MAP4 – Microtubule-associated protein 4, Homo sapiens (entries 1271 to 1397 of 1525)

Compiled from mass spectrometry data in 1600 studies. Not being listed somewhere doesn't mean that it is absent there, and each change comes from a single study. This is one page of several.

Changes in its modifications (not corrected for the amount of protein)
* S358 phosphorylation (P27816): okadaic acid vs untreated, in human retinal pigment epithelial cells: 1.3× lower (n=3)
* S358 phosphorylation (P27816): DYRK1B-SFB overexpression (doxycycline, 36 h) vs DYRK1B control line, in human RPE1 epithelial cells: 1.4× higher (n=2)
* S358 phosphorylation (P27816): 2 µM rosiglitazone vs solvent control, in differentiated human SGBS adipocytes at day 12: 3.4× lower (n=4)
* S358 phosphorylation (P27816): differentiated adipocytes (solvent) vs preadipocytes, in differentiated human SGBS adipocytes at day 12 vs human SGBS preadipocytes: 2.9× higher (n=4)
* S358 phosphorylation (P27816): 4 days vs 0 min of differentiation, in human pluripotent stem cells differentiating into cerebral organoids: 1.6× lower (n=4)
* S358 phosphorylation (P27816): 8 days vs 0 min of differentiation, in human pluripotent stem cells differentiating into cerebral organoids: 1.5× lower (n=4)
* S384 phosphorylation (P27816): CT45 siRNA vs control siRNA, carboplatin, in human 59M ovarian cancer cells: 2.3× lower (n=4)
* S439 phosphorylation (P27816): 10% serum (10 min) vs untreated, in human MIA PaCa-2 cells: 34× lower (n=4)
* S440 phosphorylation (P27816): Salmonella infection (30 min) vs uninfected, in human HCT116 cells: 1.9× higher (n=3)
* S440 phosphorylation (P27816): USP7 inhibitor (2 h) vs untreated, in human retinal pigment epithelial cells: 1.4× higher (n=3)
* S440 phosphorylation (P27816): USP7 inhibitor (4 h) vs untreated, in human retinal pigment epithelial cells: 1.8× higher (n=2)
* S440 phosphorylation (P27816): okadaic acid vs untreated, in human retinal pigment epithelial cells: 1.8× higher (n=3)
* S5 phosphorylation (P27816): USP7 inhibitor (2 h) vs untreated, in human retinal pigment epithelial cells: 3.2× higher (n=3)
* S5 phosphorylation (P27816): USP7 inhibitor (4 h) vs untreated, in human retinal pigment epithelial cells: 4.1× higher (n=2)
* S5 phosphorylation (P27816): okadaic acid vs untreated, in human retinal pigment epithelial cells: 17× higher (n=3)
* S507 phosphorylation (P27816): SARS-CoV-2 infection (24 h) vs mock, in human A549-ACE2 cells: 4.3× higher (n=3)
* S507 phosphorylation (P27816): 30 min anti-IgM stimulation vs unstimulated, both with DMSO solvent, in human BL-2 Burkitt lymphoma cells: 1.4× higher (n=2)
* S507 phosphorylation (P27816): Salmonella infection (30 min) vs uninfected, in human HCT116 cells: 1.7× higher (n=3)
* S507 phosphorylation (P27816): Salmonella infection (2 h) vs uninfected, in human HCT116 cells: 2.6× higher (n=3)
* S507 phosphorylation (P27816): Salmonella infection for 2 h vs 30 min, in human HCT116 cells: 1.6× higher (n=3)
* S507 phosphorylation (P27816): cardiac progenitor cell EVs (30 min) vs PBS, in human HMEC-1 microvascular endothelial cells: 1.8× higher (n=3)
* S507 phosphorylation (P27816): M2a (M-CSF, then IL-4 and IL-13) vs M1 (GM-CSF, then LPS and IFN-γ), in primary human monocyte-derived macrophages differentiated in vitro from blood CD14+ monocytes: 6.6× lower (n=4)
* S507 phosphorylation (P27816): cisplatin for 24 h vs untreated, V5-CT45 cells, in human OVCAR5 ovarian cancer cells: 2.2× lower (n=4)
* S507 phosphorylation (P27816): USP7 inhibitor (2 h) vs untreated, in human retinal pigment epithelial cells: 1.5× higher (n=3)
* S507 phosphorylation (P27816): USP7 inhibitor (4 h) vs untreated, in human retinal pigment epithelial cells: 1.6× higher (n=2)
* S507 phosphorylation (P27816): 2 µM rosiglitazone vs solvent control, in differentiated human SGBS adipocytes at day 12: 1.6× higher (n=4)
* S507 phosphorylation (P27816): 8 days vs 0 min of differentiation, in human pluripotent stem cells differentiating into cerebral organoids: 1.8× higher (n=4)
* S510 phosphorylation (P27816): SARS-CoV-2 infection (24 h) vs mock, in human A549-ACE2 cells: 3× higher (n=3)
* S510 phosphorylation (P27816): Salmonella infection (2 h) vs uninfected, in human HCT116 cells: 2.2× higher (n=3)
* S510 phosphorylation (P27816): Salmonella infection for 2 h vs 30 min, in human HCT116 cells: 1.7× higher (n=3)
* S510 phosphorylation (P27816): 2 µM rosiglitazone vs solvent control, in differentiated human SGBS adipocytes at day 12: 1.9× lower (n=4)
* S580 phosphorylation (P27816): MRTX1257 (24 h) vs DMSO, in human MIA PaCa-2 pancreatic cancer cells: 1.4× lower (n=4)
* S580 phosphorylation (P27816): cisplatin for 24 h vs untreated, V5 control cells, in human OVCAR5 ovarian cancer cells: 1.8× lower (n=4)
* S580 phosphorylation (P27816): vvDD-IL2 vaccinia virus infection vs mock, in human PANC-1 pancreatic carcinoma cells: 1.4× lower (n=4)
* S580 phosphorylation (P27816): 10 µM ALGERNON (72 h) vs untreated, in human U251 glioblastoma cells: 2.1× higher (n=4)
* S60 phosphorylation (P27816): bFGF (50 ng/ml, 5 min) vs PBS, both with Prostetin pretreatment, in human D425 medulloblastoma cells: 1.4× lower (n=3)
* S60 phosphorylation (P27816): 4 days vs 0 min of differentiation, in human pluripotent stem cells differentiating into cerebral organoids: 1.6× lower (n=4)
* S60 phosphorylation (P27816): 8 days vs 0 min of differentiation, in human pluripotent stem cells differentiating into cerebral organoids: 1.6× lower (n=4)
* S605 phosphorylation (P27816): okadaic acid vs untreated, in human retinal pigment epithelial cells: 8× higher (n=3)
* S609 phosphorylation (P27816): 10% serum (10 min) vs untreated, in human cardiac myocytes (HCM) in culture: 12× higher (n=4)
* S609 phosphorylation (P27816): okadaic acid vs untreated, in human retinal pigment epithelial cells: 5.7× higher (n=3)
* S624 phosphorylation (P27816): hypoxia and glucose deprivation vs normoxia and glucose-replete, in human 5637 bladder cancer cells: 3.1× lower (n=3)
* S624 phosphorylation (P27816): cisplatin for 24 h vs untreated, V5 control cells, in human OVCAR5 ovarian cancer cells: 1.9× lower (n=4)
* S636 phosphorylation (P27816): hypoxia and glucose deprivation vs normoxia and glucose-replete, in human 5637 bladder cancer cells: 2.4× lower (n=3)
* S636 phosphorylation (P27816): MRTX1257 (72 h) vs DMSO, in human NCI-H358 lung cancer cells: 1.7× higher (n=4)
* S636 phosphorylation (P27816): 10% serum (10 min) vs untreated, in human HaCaT cells: 1.5× higher (n=4)
* S636 phosphorylation (P27816): Salmonella infection (2 h) vs uninfected, in human HCT116 cells: 1.7× lower (n=3)
* S636 phosphorylation (P27816): Salmonella infection for 2 h vs 30 min, in human HCT116 cells: 1.8× lower (n=3)
* S636 phosphorylation (P27816): activation for 18 h vs unstimulated, in human Jurkat T cells: 1.8× higher (n=3)
* S636 phosphorylation (P27816): MRTX1257 (24 h) vs DMSO, in human MIA PaCa-2 pancreatic cancer cells: 1.4× lower (n=4)
* S636 phosphorylation (P27816): 10% serum (10 min) vs untreated, in human MIA PaCa-2 cells: 1.9× higher (n=4)
* S636 phosphorylation (P27816): z-VAD-FMK added to carfilzomib vs carfilzomib alone, in human MM.1S multiple myeloma cells: 2.4× higher (n=3)
* S636 phosphorylation (P27816): cisplatin for 24 h vs untreated, V5 control cells, in human OVCAR5 ovarian cancer cells: 2× lower (n=4)
* S636 phosphorylation (P27816): cisplatin for 24 h vs untreated, V5-CT45 cells, in human OVCAR5 ovarian cancer cells: 1.7× lower (n=4)
* S636 phosphorylation (P27816): vvDD-IL2 vaccinia virus infection vs mock, in human PANC-1 pancreatic carcinoma cells: 1.8× lower (n=4)
* S636 phosphorylation (P27816): USP7 inhibitor (4 h) vs untreated, in human retinal pigment epithelial cells: 2.2× lower (n=2)
* S636 phosphorylation (P27816): DYRK1A(WT)-SFB overexpression vs parental, in human RPE-1 retinal pigment epithelial cells: 2.1× lower (n=4)
* S636 phosphorylation (P27816): kinase-dead DYRK1A(K188R)-SFB vs wild-type DYRK1A-SFB overexpression, in human RPE-1 retinal pigment epithelial cells: 2.3× higher (n=4)
* S636 phosphorylation (P27816): 2 µM rosiglitazone vs solvent control, in differentiated human SGBS adipocytes at day 12: 2.4× lower (n=4)
* S636 phosphorylation (P27816): differentiated adipocytes (solvent) vs preadipocytes, in differentiated human SGBS adipocytes at day 12 vs human SGBS preadipocytes: 3.6× lower (n=4)
* S636 phosphorylation (P27816): 4 days vs 0 min of differentiation, in human pluripotent stem cells differentiating into cerebral organoids: 3× lower (n=4)
* S636 phosphorylation (P27816): 8 days vs 0 min of differentiation, in human pluripotent stem cells differentiating into cerebral organoids: 2.1× lower (n=4)
* S636 phosphorylation (P27816): additional 10% serum (10 min) vs untreated, in human SU-DHL-4 cells: 2× higher (n=4)
* S636 phosphorylation (P27816): LB-100 (4 µM, 12 h) vs untreated, in human SW-480 colorectal adenocarcinoma cells: 2× higher (n=4)
* S636 phosphorylation (P27816): MRTX1257 (72 h) vs DMSO, in human SW837 colorectal cancer cells: 1.5× lower (n=4)
* S636 phosphorylation (P27816): hypoxia and glucose deprivation vs normoxia and glucose-replete, in human T24 bladder cancer cells: 2.6× lower (n=3)
* S643 phosphorylation (P27816): 4 days vs 0 min of differentiation, in human pluripotent stem cells differentiating into cerebral organoids: 2.7× lower (n=4)
* S643 phosphorylation (P27816): 8 days vs 0 min of differentiation, in human pluripotent stem cells differentiating into cerebral organoids: 2.2× lower (n=4)
* S68 phosphorylation (P27816): 10% serum (10 min) vs untreated, in human ML-1 cells: 3.3× higher (n=4)
* S696 phosphorylation (P27816): 10% serum (10 min) vs untreated, in human DLD-1 cells: 3.8× lower (n=4)
* S696 phosphorylation (P27816): MRTX1257 (24 h) vs DMSO, in human NCI-H358 lung cancer cells: 1.8× lower (n=4)
* S696 phosphorylation (P27816): Salmonella infection (30 min) vs uninfected, in human HCT116 cells: 1.8× lower (n=3)
* S696 phosphorylation (P27816): MRTX1257 (24 h) vs DMSO, in human MIA PaCa-2 pancreatic cancer cells: 2.1× lower (n=4)
* S696 phosphorylation (P27816): cisplatin for 24 h vs untreated, V5 control cells, in human OVCAR5 ovarian cancer cells: 2.9× lower (n=4)
* S696 phosphorylation (P27816): cisplatin for 24 h vs untreated, V5-CT45 cells, in human OVCAR5 ovarian cancer cells: 1.9× lower (n=4)
* S696 phosphorylation (P27816): copanlisib plus subasumstat (24 h) vs vehicle control (24 h), in human pancreatic ductal adenocarcinoma cells: 2× lower (n=3)
* S696 phosphorylation (P27816): okadaic acid vs untreated, in human retinal pigment epithelial cells: 1.4× lower (n=3)
* S696 phosphorylation (P27816): DYRK1B-SFB overexpression (doxycycline, 36 h) vs DYRK1B control line, in human RPE1 epithelial cells: 2.1× lower (n=2)
* S696 phosphorylation (P27816): DYRK1A(WT)-SFB overexpression vs parental, in human RPE-1 retinal pigment epithelial cells: 1.9× lower (n=4)
* S696 phosphorylation (P27816): kinase-dead DYRK1A(K188R)-SFB vs wild-type DYRK1A-SFB overexpression, in human RPE-1 retinal pigment epithelial cells: 3.1× higher (n=4)
* S696 phosphorylation (P27816): 1 day vs 0 min of differentiation, in human pluripotent stem cells differentiating into cerebral organoids: 1.3× lower (n=4)
* S696 phosphorylation (P27816): 4 days vs 0 min of differentiation, in human pluripotent stem cells differentiating into cerebral organoids: 1.9× lower (n=4)
* S696 phosphorylation (P27816): 8 days vs 0 min of differentiation, in human pluripotent stem cells differentiating into cerebral organoids: 1.7× lower (n=4)
* S696 phosphorylation (P27816): MRTX1257 (24 h) vs DMSO, in human SW837 colorectal cancer cells: 1.7× lower (n=4)
* S696 phosphorylation (P27816): hypoxia and glucose deprivation vs normoxia and glucose-replete, in human T24 bladder cancer cells: 5.3× higher (n=3)
* S696 phosphorylation (P27816): 10 µM ALGERNON (72 h) vs untreated, in human U251 glioblastoma cells: 1.6× higher (n=4)
* S713 phosphorylation (P27816): vvDD-IL2 vaccinia virus infection vs mock, in human PANC-1 pancreatic carcinoma cells: 2.2× lower (n=4)
* S723 phosphorylation (P27816): 4 days vs 0 min of differentiation, in human pluripotent stem cells differentiating into cerebral organoids: 1.6× lower (n=4)
* S742 phosphorylation (P27816): 10% serum (10 min) vs untreated, in human BT-474 cells: 69× lower (n=4)
* S787 phosphorylation (P27816): 30 min anti-IgM stimulation vs unstimulated, both with DMSO solvent, in human BL-2 Burkitt lymphoma cells: 1.7× lower (n=2)
* S787 phosphorylation (P27816): vvDD-IL2 vaccinia virus infection vs mock, in human PANC-1 pancreatic carcinoma cells: 2× lower (n=4)
* S787 phosphorylation (P27816): USP7 inhibitor (2 h) vs untreated, in human retinal pigment epithelial cells: 1.3× lower (n=3)
* S787 phosphorylation (P27816): okadaic acid vs untreated, in human retinal pigment epithelial cells: 1.5× lower (n=3)
* S787 phosphorylation (P27816): DYRK1B-SFB overexpression (doxycycline, 36 h) vs DYRK1B control line, in human RPE1 epithelial cells: 1.3× lower (n=2)
* S787 phosphorylation (P27816): SCF (8 min) vs untreated, in human skin-derived mast cells cultured from skin: quantified only in SCF 8 min (n=3)
* S787 phosphorylation (P27816): SCF (8 min) vs untreated, in human skin-derived mast cells cultured from foreskin tissue: quantified only in SCF 8 min (n=3)
* S787 phosphorylation (P27816): 4 days vs 0 min of differentiation, in human pluripotent stem cells differentiating into cerebral organoids: 2.1× lower (n=4)
* S787 phosphorylation (P27816): 8 days vs 0 min of differentiation, in human pluripotent stem cells differentiating into cerebral organoids: 1.9× lower (n=4)
* S787 phosphorylation (P27816): LB-100 (4 µM, 12 h) vs untreated, in human SW-480 colorectal adenocarcinoma cells: 2.3× higher (n=4)
* S793 phosphorylation (P27816): 10% serum (10 min) vs untreated, in human cardiac myocytes (HCM) in culture: 2.3× lower (n=4)
* S797 phosphorylation (P27816): okadaic acid vs untreated, in human retinal pigment epithelial cells: 4.1× higher (n=3)
* S801 phosphorylation (P27816): okadaic acid vs untreated, in human retinal pigment epithelial cells: 4× higher (n=3)
* S822 phosphorylation (P27816): DYRK1B-SFB overexpression (doxycycline, 36 h) vs DYRK1B control line, in human RPE1 epithelial cells: 1.5× higher (n=2)
* S822 phosphorylation (P27816): DYRK1A(WT)-SFB overexpression vs parental, in human RPE-1 retinal pigment epithelial cells: 1.7× higher (n=4)
* S822 phosphorylation (P27816): kinase-dead DYRK1A(K188R)-SFB vs wild-type DYRK1A-SFB overexpression, in human RPE-1 retinal pigment epithelial cells: 1.5× lower (n=4)
* S822 phosphorylation (P27816): 2 µM rosiglitazone vs solvent control, in differentiated human SGBS adipocytes at day 12: 6.7× lower (n=4)
* S822 phosphorylation (P27816): differentiated adipocytes (solvent) vs preadipocytes, in differentiated human SGBS adipocytes at day 12 vs human SGBS preadipocytes: 7.7× higher (n=4)
* S823 phosphorylation (P27816): 10% serum (10 min) vs untreated, in human BT-474 cells: 390× higher (n=4)
* S823 phosphorylation (P27816): DYRK1B-SFB overexpression (doxycycline, 36 h) vs DYRK1B control line, in human RPE1 epithelial cells: 3.2× higher (n=2)
* S825 phosphorylation (P27816): 10% serum (10 min) vs untreated, in human cardiac myocytes (HCM) in culture: 2.6× higher (n=4)
* S825 phosphorylation (P27816): Salmonella infection (30 min) vs uninfected, in human HCT116 cells: 2× higher (n=3)
* S825 phosphorylation (P27816): MRTX1257 (24 h) vs DMSO, in human MIA PaCa-2 pancreatic cancer cells: 1.5× lower (n=4)
* S825 phosphorylation (P27816): vvDD-IL2 vaccinia virus infection vs mock, in human PANC-1 pancreatic carcinoma cells: 1.5× lower (n=4)
* S825 phosphorylation (P27816): okadaic acid vs untreated, in human retinal pigment epithelial cells: 1.8× higher (n=3)
* S825 phosphorylation (P27816): kinase-dead DYRK1A(K188R)-SFB vs wild-type DYRK1A-SFB overexpression, in human RPE-1 retinal pigment epithelial cells: 2.3× higher (n=4)
* S825 phosphorylation (P27816): LB-100 (4 µM, 12 h) vs untreated, in human SW-480 colorectal adenocarcinoma cells: 1.7× higher (n=4)
* S827 phosphorylation (P27816): 10 µM ALGERNON (72 h) vs untreated, in human U251 glioblastoma cells: 2× higher (n=4)
* S853 phosphorylation (P27816): bFGF (50 ng/ml, 5 min) vs PBS, both with C7 pretreatment, in human D425 medulloblastoma cells: 1.4× lower (n=2)
* S853 phosphorylation (P27816): bFGF (50 ng/ml, 5 min) vs PBS, both with Prostetin pretreatment, in human D425 medulloblastoma cells: 1.4× lower (n=3)
* S863 phosphorylation (P27816): 30 min anti-IgM stimulation vs unstimulated, both with DMSO solvent, in human BL-2 Burkitt lymphoma cells: 3.5× higher (n=2)
* S863 phosphorylation (P27816): vvDD-IL2 vaccinia virus infection vs mock, in human PANC-1 pancreatic carcinoma cells: 1.6× higher (n=4)
* S865 phosphorylation (P27816): 30 min anti-IgM stimulation vs unstimulated, both with DMSO solvent, in human BL-2 Burkitt lymphoma cells: 2.1× higher (n=2)
* S867 phosphorylation (P27816): 30 min anti-IgM stimulation vs unstimulated, both with DMSO solvent, in human BL-2 Burkitt lymphoma cells: 1.7× higher (n=2)
* S868 phosphorylation (P27816): 30 min anti-IgM stimulation vs unstimulated, both with DMSO solvent, in human BL-2 Burkitt lymphoma cells: 1.8× higher (n=2)
* S868 phosphorylation (P27816): USP7 inhibitor (4 h) vs untreated, in human retinal pigment epithelial cells: 2.1× higher (n=2)
* S868 phosphorylation (P27816): kinase-dead DYRK1A(K188R)-SFB vs wild-type DYRK1A-SFB overexpression, in human RPE-1 retinal pigment epithelial cells: 1.6× higher (n=4)
* S876 phosphorylation (P27816): Salmonella infection (2 h) vs uninfected, in human HCT116 cells: 2.2× lower (n=3)